## High-affinity glutamine permease (GNP1), Saccharomyces cerevisiae

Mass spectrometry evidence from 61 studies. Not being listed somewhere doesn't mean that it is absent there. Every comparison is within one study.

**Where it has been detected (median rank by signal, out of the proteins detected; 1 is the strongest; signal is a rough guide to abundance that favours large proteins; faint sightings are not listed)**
• cultured cells [rank 1200 of 3500 (47 studies, middle half 970 to 1700)]

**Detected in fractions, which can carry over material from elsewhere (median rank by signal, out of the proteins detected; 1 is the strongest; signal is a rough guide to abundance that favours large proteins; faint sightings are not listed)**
• cultured cells, carbonate-washed membranes [rank 48 of 2900 (1 study)]
• cultured cells, ER membranes, Elo3 immunoisolation [rank 84 of 2100 (1 study)]
• cultured cells, crude membranes [rank 220 of 3500 (1 study)]
• cultured cells, ER membranes, Rtn1 immunoisolation [rank 160 of 1600 (1 study)]
• cultured cells, vacuolar membrane [rank 270 of 2600 (1 study)]
• cultured cells, nucleus [rank 320 of 3400 (1 study)]
• cultured cells, 12,000 g pellet [rank 350 of 3600 (1 study)]
• cultured cells, 24,000 g pellet [rank 350 of 3400 (1 study)]
• cultured cells, insoluble fraction [rank 520 of 3000 (2 studies, 440 to 610)]
• cultured cells, ribosomes [rank 440 of 1900 (1 study)]
• cultured cells, 6,000 g pellet [rank 720 of 4000 (1 study)]
• cultured cells, vacuoles [rank 530 of 2100 (1 study)]
• cultured cells, mitochondria [rank 670 of 3000 (1 study)]
• cultured cells, 78,000 g pellet [rank 740 of 2800 (1 study)]
• cultured cells, 1,000 g pellet [rank 880 of 3900 (1 study)]
• cultured cells, 3,000 g pellet [rank 1000 of 3900 (1 study)]

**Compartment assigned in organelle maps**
• plasma membrane (UniProt gives mitochondrion) [yeast cells]

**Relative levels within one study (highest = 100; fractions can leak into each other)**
• fractions of cultured cells: ER membranes, Rtn1 immunoisolation 100, carbonate-washed membranes 95, crude membranes 38, whole 15
• fractions of cultured cells: 12,000 g pellet 100, 24,000 g pellet 89, 6,000 g pellet 55, 1,000 g pellet 44, down to cytosol 1

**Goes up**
• glucose-limited chemostat cultures of Saccharomyces cerevisiae CEN.PK113-7D; two-compartment scale-down system with glucose gradients vs single well-mixed chemostat: 1.6x (n=18)
• Saccharomyces cerevisiae cells; Hsf1 depletion with Msn2/Msn4 deletion vs wild type, at 42 °C for 60 min: 5.5x (n=3)
• Saccharomyces cerevisiae cells; 30 min recovery vs YPE growth, wild type: 1.8x (n=3)
• Saccharomyces cerevisiae cells; 2 h recovery vs YPE growth, wild type: 2.5x (n=3)
• whole cells of Saccharomyces cerevisiae strain BY4741; oleate vs glucose as carbon source: 6.8x (n=4)

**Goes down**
• wild-type Saccharomyces cerevisiae cells grown in SCD medium; tunicamycin (4 h) vs untreated: 1.9x (n=4)
• wild-type Saccharomyces cerevisiae cells grown in SCD medium; tunicamycin (4 h) vs untreated, in rpn4 deletion cells: 1.6x (n=4)
• Saccharomyces cerevisiae chemostat cultures at dilution rate 0.2 per hour; nitrogen limitation (C/N 50) vs carbon limitation: 2x (n=2)
• BY4741 yeast cells; NatB catalytic subunit (naa20) knockout vs wild type, both in synthetic complete medium at 30 °C: 2.1x (n=4)
• Saccharomyces cerevisiae cells grown in synthetic complete glucose medium; ups1Δ vs wild type: 1.6x (n=4)
• Saccharomyces cerevisiae cells; 42 °C for 60 min vs 25 °C, wild type: 14x (n=3)
• Saccharomyces cerevisiae cells; 42 °C for 60 min vs 25 °C, Hsf1-depleted Msn2/4-deleted cells: 3.1x (n=3)
• Saccharomyces cerevisiae cells; 37 °C for 60 min vs 25 °C, Hsf1-depleted Msn2/4-deleted cells: 3.9x (n=3)
• formaldehyde cross-linked total lysate (low-speed clarified) of Saccharomyces cerevisiae cells expressing Myc-tagged Tpk3; heat stress (39 C) vs unstressed: 1.7x (n=3)
• clarified lysate of Saccharomyces cerevisiae BY4742 cells from log-phase culture; desiccated and rehydrated soluble fraction vs total lysate: 2.6x (n=3)
• whole-cell homogenate of Saccharomyces cerevisiae (strain SSY122) cells grown in SCD medium; 2 ug/ml tunicamycin (3 h) vs untreated: 1.8x (n=3)
• Saccharomyces cerevisiae cells; ethanol vs glucose as carbon source, wild type: 2.2x (n=4)
• haploid Saccharomyces cerevisiae cells grown in SCD medium; glucose starvation in SC medium for 20 h vs exponential growth in glucose medium: 1.9x (n=4)
• haploid Saccharomyces cerevisiae cells grown in SCD medium; prior heat shock vs no heat shock, 1 h glucose starvation: 2.4x (n=4)
• haploid Saccharomyces cerevisiae cells grown in SCD medium; prior heat shock vs no heat shock, 20 h glucose starvation: 1.7x (n=4)
• haploid Saccharomyces cerevisiae cells grown in SCD medium; prior heat shock vs no heat shock, 1 h glucose starvation with antimycin A: 2.2x (n=4)
• haploid Saccharomyces cerevisiae cells grown in SCD medium; prior heat shock vs no heat shock, 20 h glucose starvation with antimycin A: 2x (n=4)

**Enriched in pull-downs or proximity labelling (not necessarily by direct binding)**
• streptavidin pull-downs from Saccharomyces cerevisiae cells expressing TurboID-HA-tagged proteins and grown with biotin; TurboID-HA-Emc6 streptavidin pull-down vs TurboID-HA-Sbh1 control: 3x (n=3)

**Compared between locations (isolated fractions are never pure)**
• high-speed sedimentation fractions of cross-linked lysate of Saccharomyces cerevisiae cells expressing Myc-tagged Tpk3; pellet vs supernatant fraction, unstressed: 2x higher (n=3)
• Saccharomyces cerevisiae cells expressing Elo3 bait grown in SCD complete medium; Elo3-isolated ER membranes vs whole cell lysate: 14x higher (n=3)
• Saccharomyces cerevisiae cells expressing Rtn1 bait grown in SCD complete medium; Rtn1-isolated ER membranes vs whole cell lysate: 14x higher (n=3)

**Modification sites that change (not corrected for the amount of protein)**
• S112 phosphorylation (P48813): Saccharomyces cerevisiae BY4741 cells; starvation vs exponential growth: quantified only in Exponential (n=2)
• S113 phosphorylation (P48813): Saccharomyces cerevisiae cells grown in SD medium; 8 days of starvation vs exponential growth, both untreated: quantified only in exponential untreated (n=3)
• S113 phosphorylation (P48813): Saccharomyces cerevisiae BY4741 cells; starvation vs exponential growth: 52x lower (n=2)
• S124 phosphorylation (P48813): Saccharomyces cerevisiae cells grown in synthetic dextrose complete medium; npr1 deletion vs wild type, both treated with rapamycin for 1 h: 12x lower (n=3)
• S124 phosphorylation (P48813): Saccharomyces cerevisiae cells grown in SD medium; PKA inhibitor vs untreated, in exponential growth: 2.8x lower (n=3)
• S124 phosphorylation (P48813): Saccharomyces cerevisiae cells grown in SD medium; PKA inhibitor vs untreated, under heat shock: 4.2x lower (n=3)
• S124 phosphorylation (P48813): Saccharomyces cerevisiae cells grown in SD medium; 8 days of starvation vs exponential growth, both untreated: 92x lower (n=3)
• S124 phosphorylation (P48813): Saccharomyces cerevisiae wild-type cells grown in synthetic dextrose complete medium; nitrogen starvation vs exponential growth, wild type: 13x higher (n=6)
• S124 phosphorylation (P48813): Saccharomyces cerevisiae BY4741 cells; starvation vs exponential growth: 32x lower (n=2)
• S134 phosphorylation (P48813): Saccharomyces cerevisiae wild-type cells grown in synthetic dextrose complete medium; nitrogen starvation vs exponential growth, wild type: 3x lower (n=6)
• S15 phosphorylation (P48813): Saccharomyces cerevisiae cells grown in synthetic dextrose complete medium; rim15 deletion vs wild type, both treated with rapamycin for 1 h: 3.6x lower (n=3)
• S15 phosphorylation (P48813): Saccharomyces cerevisiae cells grown in synthetic dextrose complete medium; rapamycin for 1 h vs untreated, in npr1 deletion cells: 1.6x lower (n=3)
• S15 phosphorylation (P48813): Saccharomyces cerevisiae BY4741 cells; starvation vs exponential growth: 8.8x lower (n=2)
• S16 phosphorylation (P48813): Saccharomyces cerevisiae cells grown in synthetic dextrose complete medium; rim15 deletion vs wild type, both treated with rapamycin for 1 h: 3.4x lower (n=3)
• S16 phosphorylation (P48813): Saccharomyces cerevisiae wild-type cells grown in synthetic dextrose complete medium; nitrogen starvation vs exponential growth, wild type: 1.9x higher (n=6)
• S29 phosphorylation (P48813): Saccharomyces cerevisiae cells grown in synthetic dextrose complete medium; rim15 deletion vs wild type, both treated with rapamycin for 1 h: 3.1x lower (n=3)
• S29 phosphorylation (P48813): Saccharomyces cerevisiae cells grown in SD medium; PKA inhibitor vs untreated, in exponential growth: 3.7x lower (n=3)
• S29 phosphorylation (P48813): Saccharomyces cerevisiae cells grown in SD medium; PKA inhibitor vs untreated, under heat shock: 4.5x lower (n=3)
• S29 phosphorylation (P48813): Saccharomyces cerevisiae cells grown in SD medium; 8 days of starvation vs exponential growth, both untreated: 150x lower (n=3)
• S29 phosphorylation (P48813): Saccharomyces cerevisiae cells grown in SD medium; heat shock vs exponential growth, both untreated: 1.8x lower (n=3)
• S29 phosphorylation (P48813): Saccharomyces cerevisiae wild-type cells grown in synthetic dextrose complete medium; nitrogen starvation vs exponential growth, wild type: 1.9x higher (n=6)
• S29 phosphorylation (P48813): Saccharomyces cerevisiae BY4741 cells; starvation vs exponential growth: 33x lower (n=2)
• S45 phosphorylation (P48813): Saccharomyces cerevisiae wild-type cells grown in synthetic dextrose complete medium; nitrogen starvation vs exponential growth, wild type: 3.4x higher (n=6)
• T127 phosphorylation (P48813): Saccharomyces cerevisiae cells grown in SD medium; PKA inhibitor vs untreated, in exponential growth: 2.8x lower (n=3)
• T127 phosphorylation (P48813): Saccharomyces cerevisiae cells grown in SD medium; PKA inhibitor vs untreated, under heat shock: 3.8x lower (n=3)
• T127 phosphorylation (P48813): Saccharomyces cerevisiae cells grown in SD medium; 8 days of starvation vs exponential growth, both untreated: 190x lower (n=3)
• T127 phosphorylation (P48813): Saccharomyces cerevisiae wild-type cells grown in synthetic dextrose complete medium; nitrogen starvation vs exponential growth, wild type: 4.4x higher (n=6)